## Saccharomyces cerevisiae ESA1 (Histone acetyltransferase ESA1) [Q08649]

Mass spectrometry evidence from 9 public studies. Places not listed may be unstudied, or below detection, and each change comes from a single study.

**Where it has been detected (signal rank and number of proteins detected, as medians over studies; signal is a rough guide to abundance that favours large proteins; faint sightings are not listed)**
• cultured cells | no. 2100 of 4000 (4 studies, 1900 to 3100)

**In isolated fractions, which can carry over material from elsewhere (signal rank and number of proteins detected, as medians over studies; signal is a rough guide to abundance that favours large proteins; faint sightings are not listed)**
• cultured cells, chromatin | no. 1100 of 4600 (1 study)

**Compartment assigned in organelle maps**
• nucleus | yeast cells

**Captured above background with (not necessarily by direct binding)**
• anti-HA pull-downs from Saccharomyces cerevisiae cell lysates | HA-PUB1 WT pull-down vs background control pull-down | 6.5× (n=5)

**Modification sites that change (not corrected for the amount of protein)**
• S153 phosphorylation (Q08649): Saccharomyces cerevisiae wild-type cells grown in synthetic dextrose complete medium | nitrogen starvation vs exponential growth, wild type | 1.6× lower (n=6)
• T104 phosphorylation (Q08649): Saccharomyces cerevisiae cells grown in synthetic dextrose complete medium | rapamycin for 1 h vs untreated, in npr1 deletion cells | 1.8× higher (n=3)
• T104 phosphorylation (Q08649): Saccharomyces cerevisiae wild-type cells grown in synthetic dextrose complete medium | nitrogen starvation vs exponential growth, wild type | 1.6× higher (n=6)